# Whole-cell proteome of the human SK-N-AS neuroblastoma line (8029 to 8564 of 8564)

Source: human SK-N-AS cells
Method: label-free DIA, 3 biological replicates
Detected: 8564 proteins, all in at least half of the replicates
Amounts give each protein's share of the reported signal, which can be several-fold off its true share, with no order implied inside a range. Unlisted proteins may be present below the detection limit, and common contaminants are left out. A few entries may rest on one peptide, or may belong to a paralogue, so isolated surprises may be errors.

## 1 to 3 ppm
ACAP1 (Arf-GAP with coiled-coil, ANK repeat and PH domain-containing protein 1); ADAMTS1 (A disintegrin and metalloproteinase with thrombospondin motifs 1); ADGRG1 (Adhesion G-protein coupled receptor G1); AEBP1 (Adipocyte enhancer-binding protein 1); AKR1C2 (Aldo-keto reductase family 1 member C2); ALKBH8 (tRNA (carboxymethyluridine(34)-5-O)-methyltransferase ALKBH8); AMD1 (S-adenosylmethionine decarboxylase proenzyme); AMOTL1 (Angiomotin-like protein 1); ANKIB1 (Ankyrin repeat and IBR domain-containing protein 1); ANKRD13B (Ankyrin repeat domain-containing protein 13B); ARID3A (AT-rich interactive domain-containing protein 3A); ARID4A (AT-rich interactive domain-containing protein 4A); ARMC12 (Armadillo repeat-containing protein 12); ARSA (Arylsulfatase A); ASAP3 (Arf-GAP with SH3 domain, ANK repeat and PH domain-containing protein 3).
ATAD5 (ATPase family AAA domain-containing protein 5); ATP13A2 (Polyamine-transporting ATPase 13A2); ATP6V0C (V-type proton ATPase 16 kDa proteolipid subunit c); B4GALT5 (Beta-1,4-galactosyltransferase 5); BARD1 (BRCA1-associated RING domain protein 1); BCLAF3 (BCLAF1 and THRAP3 family member 3); BICC1 (Protein bicaudal C homolog 1); BRF2 (Transcription factor IIIB 50 kDa subunit); BRWD3 (Bromodomain and WD repeat-containing protein 3); C17orf49 (Chromosome 17 open reading frame 49); C2CD2 (C2 domain-containing protein 2); C2CD3 (C2 domain-containing protein 3); CACNB3 (Voltage-dependent L-type calcium channel subunit beta-3); CASP8AP2 (CASP8-associated protein 2); CASTOR1 (Cytosolic arginine sensor for mTORC1 subunit 1).
CAVIN2 (Caveolae-associated protein 2); CBFA2T2 (Protein CBFA2T2); CCDC28A (Coiled-coil domain-containing protein 28A); CCDC77 (Coiled-coil domain-containing protein 77); CCDC8 (Coiled-coil domain-containing protein 8); CCDC82 (Coiled-coil domain-containing protein 82); CCNC (Cyclin-C); CCNI (Cyclin-I); CCPG1 (Cell cycle progression protein 1); CCSER2 (Serine-rich coiled-coil domain-containing protein 2); CD38 (ADP-ribosyl cyclase/cyclic ADP-ribose hydrolase 1); CENPQ (Centromere protein Q); CEP120 (Centrosomal protein of 120 kDa); CEP295 (Centrosomal protein of 295 kDa); CEP72 (Centrosomal protein of 72 kDa).
CEP83 (Centrosomal protein of 83 kDa); CEP95 (Centrosomal protein of 95 kDa); CERK (Ceramide kinase); CHD6 (Chromodomain-helicase-DNA-binding protein 6); CLMN (Calmin); CLOCK (Circadian locomoter output cycles protein kaput); CLUAP1 (Clusterin-associated protein 1); CNTN5 (Contactin-5); COL14A1 (Collagen alpha-1(XIV) chain); CPNE2 (Copine-2); CRYL1 (Lambda-crystallin homolog); CSPP1 (Centrosome and spindle pole-associated protein 1); CTDSP1 (Carboxy-terminal domain RNA polymerase II polypeptide A small phosphatase 1); CTSV (Cathepsin L2); CYLD (Ubiquitin carboxyl-terminal hydrolase CYLD).
DAAM1 (Disheveled-associated activator of morphogenesis 1); DALRD3 (DALR anticodon-binding domain-containing protein 3); DCAF10 (DDB1- and CUL4-associated factor 10); DCLRE1A (DNA cross-link repair 1A protein); DCUN1D3 (DCN1-like protein 3); DNHD1 (Dynein heavy chain domain-containing protein 1); DPH7 (Diphthine methyltransferase); DPP7 (Dipeptidyl peptidase 2); DTWD2 (tRNA-uridine aminocarboxypropyltransferase 2); DTX2 (Probable E3 ubiquitin-protein ligase DTX2); DUSP10 (Dual specificity protein phosphatase 10); DUSP22 (Dual specificity protein phosphatase 22); DUSP23 (Dual specificity protein phosphatase 23); DYRK1B (Dual specificity tyrosine-phosphorylation-regulated kinase 1B); E2F7 (Transcription factor E2F7).
EEIG1 (Early estrogen-induced gene 1 protein); EEPD1 (Endonuclease/exonuclease/phosphatase family domain-containing protein 1); EFNB2 (Ephrin-B2); ENDOV (Endonuclease V); ENGASE (Cytosolic endo-beta-N-acetylglucosaminidase); EPS8L2 (Epidermal growth factor receptor kinase substrate 8-like protein 2); ETAA1 (Ewing's tumor-associated antigen 1); EVI5L (EVI5-like protein); FAM111B (Serine protease FAM111B); FAM118A (Protein FAM118A); FAM193B (Protein FAM193B); FAM204A (Protein FAM204A); FAM210B (Protein FAM210B, mitochondrial); FBXL3 (F-box/LRR-repeat protein 3); FBXW5 (F-box/WD repeat-containing protein 5).
FGD6 (FYVE, RhoGEF and PH domain-containing protein 6); FILIP1L (Filamin A-interacting protein 1-like); FOXC1 (Forkhead box protein C1); FOXO3 (Forkhead box protein O3); GALNT10 (Polypeptide N-acetylgalactosaminyltransferase 10); GALNT12 (Polypeptide N-acetylgalactosaminyltransferase 12); GAS7 (Growth arrest-specific protein 7); GIMAP1 (GTPase IMAP family member 1); GNA15 (Guanine nucleotide-binding protein subunit alpha-15); GPAT3 (Glycerol-3-phosphate acyltransferase 3); GRAMD4 (GRAM domain-containing protein 4); GUCY1A1 (Guanylate cyclase soluble subunit alpha-1); HCLS1 (Hematopoietic lineage cell-specific protein); HEG1 (Protein HEG homolog 1); HELZ2 (3'-5' exoribonuclease HELZ2).
HES1 (Transcription factor HES-1); HMX3 (Homeobox protein HMX3); HOXC4 (Homeobox protein Hox-C4); HPSE (Heparanase); HYI (Putative hydroxypyruvate isomerase); IFI16 (Gamma-interferon-inducible protein 16); IFIH1 (Interferon-induced helicase C domain-containing protein 1); IFNGR1 (Interferon gamma receptor 1); IRS1 (Insulin receptor substrate 1); ITGB2 (Integrin beta); ITPKB (Inositol-trisphosphate 3-kinase B); IVL (Involucrin); JADE2 (E3 ubiquitin-protein ligase Jade-2); JARID2 (Protein Jumonji); KATNBL1 (KATNB1-like protein 1).
KATNIP (Katanin-interacting protein); KBTBD6 (Kelch repeat and BTB domain-containing protein 6); KIAA0930 (Uncharacterized protein KIAA0930); KIF17 (Kinesin-like protein KIF17); KIF18A (Kinesin-like protein KIF18A); KLF12 (Krueppel-like factor 12); KLF5 (Krueppel-like factor 5); KLHL36 (Kelch-like protein 36); KLK6 (Kallikrein-6); LCOR (Ligand-dependent corepressor); LNX2 (Ligand of Numb protein X 2); LRP6 (Low-density lipoprotein receptor-related protein 6); MAN2A2 (Alpha-mannosidase 2x); MAN2B2 (Epididymis-specific alpha-mannosidase); MAPKAP1 (Target of rapamycin complex 2 subunit MAPKAP1).
MAPKAPK5 (MAP kinase-activated protein kinase 5); ME3 (NADP-dependent malic enzyme, mitochondrial); MELTF (Melanotransferrin); MFHAS1 (Malignant fibrous histiocytoma-amplified sequence 1); MFSD14B (Hippocampus abundant transcript-like protein 1); MGLL (Monoglyceride lipase); MKNK2 (MAP kinase-interacting serine/threonine-protein kinase 2); MOCS1 (Molybdenum cofactor biosynthesis protein 1); MTARC2 (Mitochondrial amidoxime reducing component 2); MTF2 (Metal-response element-binding transcription factor 2); MTHFD2L (Bifunctional methylenetetrahydrofolate dehydrogenase/cyclohydrolase 2, mitochondrial); MTRF1L (Peptide chain release factor 1-like, mitochondrial); MTSS2 (Protein MTSS 2); MVB12B (Multivesicular body subunit 12B); MYH15 (Myosin-15).
MYO5A (Unconventional myosin-Va); MYO9A (Unconventional myosin-IXa); NAAA (N-acylethanolamine-hydrolyzing acid amidase); NBEAL1 (Neurobeachin-like protein 1); NDUFA1 (NADH dehydrogenase [ubiquinone] 1 alpha subcomplex subunit 1); NECTIN4 (Nectin-4); NEIL3 (Endonuclease 8-like 3); NEMP1 (Nuclear envelope integral membrane protein 1); NET1 (Neuroepithelial cell-transforming gene 1 protein); NMB (Neuromedin-B); NMRAL1 (NmrA-like family domain-containing protein 1); OCLN (Occludin); OGFOD2 (2-oxoglutarate and iron-dependent oxygenase domain-containing protein 2); OSBPL5 (Oxysterol-binding protein-related protein 5); PACRGL (PACRG-like protein).
PAPPA2 (Pappalysin-2); PER1 (Period circadian protein homolog 1); PEX10 (Peroxisome biogenesis factor 10); PHF1 (PHD finger protein 1); PHTF2 (Protein PHTF2); PIGW (Glucosaminyl-phosphatidylinositol-acyltransferase PIGW); PITPNM2 (Membrane-associated phosphatidylinositol transfer protein 2); PITPNM3 (Membrane-associated phosphatidylinositol transfer protein 3); PLAU (Urokinase-type plasminogen activator); PLD1 (Phospholipase D1); PLEKHA7 (Pleckstrin homology domain-containing family A member 7); PLPP2 (Phospholipid phosphatase 2); PLSCR1 (Phospholipid scramblase 1); PLXND1 (Plexin-D1); POC1A (POC1 centriolar protein homolog A).
PPRC1 (Peroxisome proliferator-activated receptor gamma coactivator-related protein 1); PRAG1 (Inactive tyrosine-protein kinase PRAG1); RAPGEF1 (Rap guanine nucleotide exchange factor 1); RASGRP2 (RAS guanyl-releasing protein 2); RASSF2 (Ras association domain-containing protein 2); RCBTB1 (RCC1 and BTB domain-containing protein 1); RETREG1 (Reticulophagy regulator 1); RFLNB (Refilin-B); RFTN1 (Raftlin); RGS3 (Regulator of G-protein signaling 3); RILP (Rab-interacting lysosomal protein); RND3 (Rho-related GTP-binding protein RhoE); RNF121 (E3 ubiquitin ligase RNF121); RNF169 (E3 ubiquitin-protein ligase RNF169); RNFT1 (E3 ubiquitin-protein ligase RNFT1).
ROGDI (Protein rogdi homolog); RPGRIP1L (Protein fantom); RXRA (Retinoic acid receptor RXR-alpha); SALL2 (Sal-like protein 2); SAMD11 (Sterile alpha motif domain-containing protein 11); SAMD4A (Protein Smaug homolog 1); SARG (Specifically androgen-regulated gene protein); SATB2 (DNA-binding protein SATB2); SERPINF1 (Pigment epithelium-derived factor); SESN1 (Sestrin-1); SIAE (Sialate O-acetylesterase); SIX6 (Homeobox protein SIX6); SKA2 (Spindle and kinetochore-associated protein 2); SLC23A2 (Solute carrier family 23 member 2); SLC25A14 (Brain mitochondrial carrier protein 1).
SLC29A3 (Equilibrative nucleoside transporter 3); SLC35A1 (CMP-sialic acid transporter); SLC35F2 (Solute carrier family 35 member F2); SLC7A6 (Y+L amino acid transporter 2); SLX1B (Structure-specific endonuclease subunit SLX1); SMARCA2 (SWI/SNF-related matrix-associated actin-dependent regulator of chromatin subfamily A member 2); SMIM8 (Small integral membrane protein 8); SMOX (Spermine oxidase); SMYD4 (Protein-lysine N-methyltransferase SMYD4); SPRYD3 (SPRY domain-containing protein 3); SRR (Serine racemase); SRRD (SRR1-like protein); SRSF8 (Serine/arginine-rich splicing factor 8); STING1 (Stimulator of interferon genes protein); STK16 (Serine/threonine-protein kinase 16).
STK32C (Serine/threonine-protein kinase 32C); STK36 (Serine/threonine-protein kinase 36); STXBP5L (Syntaxin-binding protein 5-like); TACSTD2 (Tumor-associated calcium signal transducer 2); TAF11 (Transcription initiation factor TFIID subunit 11); TAF1C (TATA box-binding protein-associated factor RNA polymerase I subunit C); TASP1 (Threonine aspartase 1); TEFM (Transcription elongation factor, mitochondrial); TFAP2C (Transcription factor AP-2 gamma); TGFBI (Transforming growth factor-beta-induced protein ig-h3); TICAM1 (TIR domain-containing adapter molecule 1); TLCD4 (TLC domain-containing protein 4); TLE1 (Transducin-like enhancer protein 1); TMEM39A (Transmembrane protein 39A); TMEM62 (Transmembrane protein 62).
TMTC4 (Protein O-mannosyl-transferase TMTC4); TNIP2 (TNFAIP3-interacting protein 2); TOGARAM1 (TOG array regulator of axonemal microtubules protein 1); TRAC (T cell receptor alpha chain constant); TRAF5 (TNF receptor-associated factor 5); TRAPPC14 (Trafficking protein particle complex subunit 14); TRAPPC6A (Trafficking protein particle complex subunit 6A); TRIM37 (E3 ubiquitin-protein ligase TRIM37); TRO (Trophinin); TTYH2 (Protein tweety homolog 2); UQCC4 (Ubiquinol-cytochrome c reductase complex assembly factor 4); USP20 (Ubiquitin carboxyl-terminal hydrolase 20); USP22 (Ubiquitin carboxyl-terminal hydrolase 22); USP53 (Ubiquitin carboxyl-terminal hydrolase 53); WNK3 (Serine/threonine-protein kinase WNK3).
WWTR1 (WW domain-containing transcription regulator protein 1); ZBTB38 (Zinc finger and BTB domain-containing protein 38); ZFAND2B (AN1-type zinc finger protein 2B); ZFHX3 (Zinc finger homeobox protein 3); ZGRF1 (5'-3' DNA helicase ZGRF1); ZHX1-C8orf76/C8orf76 (Zinc fingers and homeoboxes protein 1, isoform 2); ZMYM1 (Zinc finger MYM-type protein 1); ZNF264 (Zinc finger protein 264); ZNF410 (Zinc finger protein 410); ZNF436 (Zinc finger protein 436); ZNF445 (Zinc finger protein 445); ZNF503 (Zinc finger protein 503); ZNF865 (Zinc finger protein 865); ZSCAN25 (Zinc finger and SCAN domain-containing protein 25).

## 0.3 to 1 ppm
ACP3 (Prostatic acid phosphatase); ACP5 (Tartrate-resistant acid phosphatase type 5); ADGRB3 (Adhesion G protein-coupled receptor B3); AFAP1L2 (Actin filament-associated protein 1-like 2); AGPAT4 (1-acyl-sn-glycerol-3-phosphate acyltransferase delta); AMER1 (APC membrane recruitment protein 1); ANGEL1 (Protein angel homolog 1); AP1S3 (AP-1 complex subunit sigma-3); ARHGAP22 (Rho GTPase-activating protein 22); ARHGEF28 (Rho guanine nucleotide exchange factor 28); ARSD (Arylsulfatase D); B3GNTL1 (Queuosine-tRNA galactosyltransferase); B4GALNT1 (Beta-1,4 N-acetylgalactosaminyltransferase 1); C1orf21 (Uncharacterized protein C1orf21).
C1orf74 (UPF0739 protein C1orf74); C6orf132 (Uncharacterized protein C6orf132); CADPS2 (Calcium-dependent secretion activator 2); CAPN15 (Calpain-15); CAPZA3 (F-actin-capping protein subunit alpha-3); CCDC14 (Coiled-coil domain-containing protein 14); CCDC88B (Coiled-coil domain-containing protein 88B); CDT1 (DNA replication factor Cdt1); CENPM (Centromere protein M); CENPW (Centromere protein W); CEP68 (Centrosomal protein of 68 kDa); CGN (Cingulin); CLEC2B (C-type lectin domain family 2 member B); CLK4 (Dual specificity protein kinase CLK4).
CLTCL1 (Clathrin heavy chain 2); CLYBL (Citramalyl-CoA lyase, mitochondrial); CNEP1R1 (Nuclear envelope phosphatase-regulatory subunit 1); CNNM2 (Metal transporter CNNM2); COLEC12 (Collectin-12); COMTD1 (Catechol O-methyltransferase domain-containing protein 1); CPA4 (Carboxypeptidase A4); CPPED1 (Serine/threonine-protein phosphatase CPPED1); CRYBG2 (Beta/gamma crystallin domain-containing protein 2); CSNK1G3 (Casein kinase I isoform gamma-3); CUL9 (Cullin-9); DGKQ (Diacylglycerol kinase theta); DHRS13 (Dehydrogenase/reductase SDR family member 13); DHRSX (Polyprenol dehydrogenase).
DIPK1A (Divergent protein kinase domain 1A); DNAAF9 (Dynein axonemal assembly factor 9); DNMT3B (DNA (cytosine-5)-methyltransferase 3B); DOP1B (Protein DOP1B); DPF3 (Zinc finger protein DPF3); DUOX1 (Dual oxidase 1); DUSP9 (Dual specificity protein phosphatase 9); E2F5 (Transcription factor E2F5); EIF2AK1 (Eukaryotic translation initiation factor 2-alpha kinase 1); ERN1 (Serine/threonine-protein kinase/endoribonuclease IRE1); ETFRF1 (Electron transfer flavoprotein regulatory factor 1); FAM200C (Protein FAM200C); FAM221A (Protein FAM221A); FAM83B (Protein FAM83B).
FANCG (Fanconi anemia group G protein); FBXO8 (F-box only protein 8); FHIP1A (FHF complex subunit HOOK-interacting protein 1A); FNIP1 (Folliculin-interacting protein 1); FOXO3B (Forkhead box protein O3B); FOXRED2 (FAD-dependent oxidoreductase domain-containing protein 2); FRMD5 (FERM domain-containing protein 5); FSD1L (FSD1-like protein); FUNDC1 (FUN14 domain-containing protein 1); FYB1 (FYN-binding protein 1); FZD3 (Frizzled-3); G2E3 (G2/M phase-specific E3 ubiquitin-protein ligase); GABARAPL1 (Gamma-aminobutyric acid receptor-associated protein-like 1); GAL (Galanin peptides).
GIPC3 (PDZ domain-containing protein GIPC3); GRK3 (G protein-coupled receptor kinase 3); HACE1 (E3 ubiquitin-protein ligase HACE1); HASPIN (Serine/threonine-protein kinase haspin); HECA (Headcase protein homolog); HERC6 (Probable E3 ubiquitin-protein ligase HERC6); HLA-E (HLA class I histocompatibility antigen, alpha chain E); HMGN5 (High mobility group nucleosome-binding domain-containing protein 5); IFI30 (Gamma-interferon-inducible lysosomal thiol reductase); IGFBP2 (Insulin-like growth factor-binding protein 2); IGFBP7 (Insulin-like growth factor-binding protein 7); IKZF1 (DNA-binding protein Ikaros); INTS6L (Integrator complex subunit 6-like); IPMK (Inositol polyphosphate multikinase).
KANK1 (KN motif and ankyrin repeat domain-containing protein 1); KBTBD8 (Kelch repeat and BTB domain-containing protein 8); KDM5D (Lysine-specific demethylase 5D); KIAA1958 (Uncharacterized protein KIAA1958); KICS2 (KICSTOR subunit 2); KIF3C (Kinesin-like protein KIF3C); KLF4 (Krueppel-like factor 4); KLHL21 (Kelch-like protein 21); KPNA5 (Importin subunit alpha-6); LDOC1 (Protein LDOC1); LETM2 (LETM1 domain-containing protein LETM2, mitochondrial); LIAT1 (Protein LIAT1); LSM10 (U7 snRNA-associated Sm-like protein LSm10); LSM11 (U7 snRNA-associated Sm-like protein LSm11).
LY6K (Lymphocyte antigen 6K); MANBA (Beta-mannosidase); MAP3K6 (Mitogen-activated protein kinase kinase kinase 6); MAST3 (Microtubule-associated serine/threonine-protein kinase 3); MAT1A (S-adenosylmethionine synthase isoform type-1); MBTD1 (MBT domain-containing protein 1); MFSD6 (Major facilitator superfamily domain-containing protein 6); MGAT4B (Alpha-1,3-mannosyl-glycoprotein 4-beta-N-acetylglucosaminyltransferase B); MIER2 (Mesoderm induction early response protein 2); MLF1 (Myeloid leukemia factor 1); MON1A (Vacuolar fusion protein MON1 homolog A); MT1X (Metallothionein-1X); MYLK (Myosin light chain kinase, smooth muscle); NAPB (Beta-soluble NSF attachment protein).
NBEA (Neurobeachin); NEU3 (Sialidase-3); NKX3-1 (Homeobox protein Nkx-3.1); NPHP4 (Nephrocystin-4); NPRL2 (GATOR1 complex protein NPRL2); NUDT8 (Mitochondrial coenzyme A diphosphatase NUDT8); OPHN1 (Oligophrenin-1); OSCP1 (Protein OSCP1); OSER1 (Oxidative stress-responsive serine-rich protein 1); OTUB2 (Ubiquitin thioesterase OTUB2); PAIP2B (Polyadenylate-binding protein-interacting protein 2B); PALB2 (Partner and localizer of BRCA2); PDE8A (High affinity cAMP-specific and IBMX-insensitive 3',5'-cyclic phosphodiesterase 8A); PDP2 ([Pyruvate dehydrogenase [acetyl-transferring]]-phosphatase 2, mitochondrial).
PELI2 (E3 ubiquitin-protein ligase pellino homolog 2); PHLPP2 (PH domain leucine-rich repeat-containing protein phosphatase 2); PIGM (GPI alpha-1,4-mannosyltransferase I, catalytic subunit); PIK3CB (Phosphatidylinositol 4,5-bisphosphate 3-kinase catalytic subunit beta isoform); PIK3CD (Phosphatidylinositol 4,5-bisphosphate 3-kinase catalytic subunit delta isoform); PLCL2 (Inactive phospholipase C-like protein 2); PLD2 (Phospholipase D2); PLEKHH3 (Pleckstrin homology domain-containing family H member 3); PMS2P11 (Putative postmeiotic segregation increased 2-like protein 11); PPIP5K1 (Inositol hexakisphosphate and diphosphoinositol-pentakisphosphate kinase 1); PTP4A3 (Protein tyrosine phosphatase type IVA 3); PTS (6-pyruvoyl tetrahydrobiopterin synthase); RAB9B (Ras-related protein Rab-9B); RAD54L (DNA repair and recombination protein RAD54-like).
RAPGEFL1 (Rap guanine nucleotide exchange factor-like 1); RASSF5 (Ras association domain-containing protein 5); RBAK (RB-associated KRAB zinc finger protein); RESF1 (Retroelement silencing factor 1); REST (RE1-silencing transcription factor); RGS20 (Regulator of G-protein signaling 20); RNF10 (E3 ubiquitin-protein ligase RNF10); RNFT2 (E3 ubiquitin-protein ligase RNFT2); RPGR (X-linked retinitis pigmentosa GTPase regulator); RUNX1 (Runt-related transcription factor 1); RWDD3 (RWD domain-containing protein 3); SCAND1 (SCAN domain-containing protein 1); SDK2 (Protein sidekick-2); SECISBP2L (Selenocysteine insertion sequence-binding protein 2-like).
SELENON (Selenoprotein N); SEMA3D (Semaphorin-3D); SH3BP5 (SH3 domain-binding protein 5); SIMC1 (SUMO-interacting motif-containing protein 1); SLC19A2 (Thiamine transporter 1); SLC25A39 (Mitochondrial glutathione transporter SLC25A39); SLC26A6 (Solute carrier family 26 member 6); SLC35D1 (Nucleotide sugar transporter SLC35D1); SLC4A4 (Electrogenic sodium bicarbonate cotransporter 1); SLC6A9 (Sodium- and chloride-dependent glycine transporter 1); SMDT1 (Essential MCU regulator, mitochondrial); SPACA9 (Sperm acrosome-associated protein 9); SPAG16 (Sperm-associated antigen 16 protein); SPHK2 (Sphingosine kinase 2).
SUCO (SUN domain-containing ossification factor); TAB3 (TGF-beta-activated kinase 1 and MAP3K7-binding protein 3); TAF1B (TATA box-binding protein-associated factor RNA polymerase I subunit B); TBC1D22B (TBC1 domain family member 22B); TET2 (Methylcytosine dioxygenase TET2); THBD (Thrombomodulin); TK2 (Thymidine kinase 2, mitochondrial); TMEM101 (Transmembrane protein 101); TMPPE (Transmembrane protein with metallophosphoesterase domain); TNRC18 (Trinucleotide repeat-containing gene 18 protein); TOP1MT (DNA topoisomerase I, mitochondrial); TOR2A (Torsin-2A); TP53 (Cellular tumor antigen p53); TP63 (Tumor protein 63).
TPST2 (Protein-tyrosine sulfotransferase 2); TRAF4 (TNF receptor-associated factor 4); TREX1 (Three-prime repair exonuclease 1); TRIM23 (E3 ubiquitin-protein ligase TRIM23); TRMT12 (tRNA wybutosine-synthesizing protein 2 homolog); TRMT44 (Probable tRNA (uracil-O(2)-)-methyltransferase); TRPM4 (Transient receptor potential cation channel subfamily M member 4); TSPAN7 (Tetraspanin-7); TTC14 (Tetratricopeptide repeat protein 14); TTC7B (Tetratricopeptide repeat protein 7B); TTLL5 (Tubulin polyglutamylase TTLL5); TUBD1 (Tubulin delta chain); UGCG (Ceramide glucosyltransferase); ULBP2 (UL16-binding protein 2).
USP27X (Ubiquitin carboxyl-terminal hydrolase 27); VANGL2 (Vang-like protein 2); VAV1 (Proto-oncogene vav); VPS13D (Intermembrane lipid transfer protein VPS13D); VPS54 (Vacuolar protein sorting-associated protein 54); WEE1 (Wee1-like protein kinase); WWC3 (Protein WWC3); ZBED5 (Zinc finger BED domain-containing protein 5); ZBTB24 (Zinc finger and BTB domain-containing protein 24); ZC3H6 (Zinc finger CCCH domain-containing protein 6); ZNF200 (Zinc finger protein 200); ZNF408 (Zinc finger protein 408); ZNF483 (Zinc finger protein 483); ZNF688 (Zinc finger protein 688).
ZNF740 (Zinc finger protein 740); ZSCAN26 (Zinc finger and SCAN domain-containing protein 26); ZSWIM9 (Uncharacterized protein ZSWIM9); ZUP1 (Zinc finger-containing ubiquitin peptidase 1).

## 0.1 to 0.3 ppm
ABHD14A (Protein ABHD14A); ADCY7 (Adenylate cyclase type 7); ALPK1 (Alpha-protein kinase 1); B9D1 (B9 domain-containing protein 1); BTBD7 (BTB/POZ domain-containing protein 7); CARD10 (Caspase recruitment domain-containing protein 10); CASP1 (Caspase-1); CELF2 (CUGBP Elav-like family member 2); CTF1 (Cardiotrophin-1); CYRIA (CYFIP-related Rac1 interactor A); DEPDC1 (DEP domain-containing protein 1A); DIXDC1 (Dixin); ENOX2 (Ecto-NOX disulfide-thiol exchanger 2); FAP (Prolyl endopeptidase FAP); FITM2 (Acyl-coenzyme A diphosphatase FITM2); FKBP1B (Peptidyl-prolyl cis-trans isomerase FKBP1B); GXYLT2 (Glucoside xylosyltransferase 2); HELQ (Helicase POLQ-like); KCNA6 (Potassium voltage-gated channel subfamily A member 6); KDELR3 (ER lumen protein-retaining receptor 3); KITLG (Kit ligand); KLHL23 (Kelch-like protein 23); METTL6 (tRNA N(3)-cytidine methyltransferase METTL6); MIGA2 (Mitoguardin 2); MYL4 (Myosin light chain 4).
NAA60 (N-alpha-acetyltransferase 60); NYNRIN (Protein NYNRIN); PIP5K1C (Phosphatidylinositol 4-phosphate 5-kinase type-1 gamma); PKNOX2 (Homeobox protein PKNOX2); RIC8B (Chaperone Ric-8B); SGK3 (Serine/threonine-protein kinase Sgk3); SLC4A8 (Electroneutral sodium bicarbonate exchanger 1); SLCO4A1 (Solute carrier organic anion transporter family member 4A1); TBC1D19 (TBC1 domain family member 19); TMEM14A (Transmembrane protein 14A); TOMM6 (Mitochondrial import receptor subunit TOM6 homolog); TRIM13 (E3 ubiquitin-protein ligase TRIM13); USP18 (Ubl carboxyl-terminal hydrolase 18); USP31 (Ubiquitin carboxyl-terminal hydrolase 31); WNK4 (Serine/threonine-protein kinase WNK4); WSB2 (WD repeat and SOCS box-containing protein 2); ZBED6 (Zinc finger BED domain-containing protein 6); ZFYVE26 (Zinc finger FYVE domain-containing protein 26); ZNF703 (Zinc finger protein 703); ZNF711 (Zinc finger protein 711); ZNF746/ZNF783/ZNF767P/… (Zinc finger protein 746).

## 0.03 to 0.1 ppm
FKTN (Ribitol-5-phosphate transferase FKTN); HERC3 (Probable E3 ubiquitin-protein ligase HERC3); NPTX1 (Neuronal pentraxin-1); PAK6 (Serine/threonine-protein kinase PAK 6); TFDP2 (Transcription factor Dp-2).

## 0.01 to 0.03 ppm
LMO4 (LIM domain transcription factor LMO4); ZBTB4 (Zinc finger and BTB domain-containing protein 4).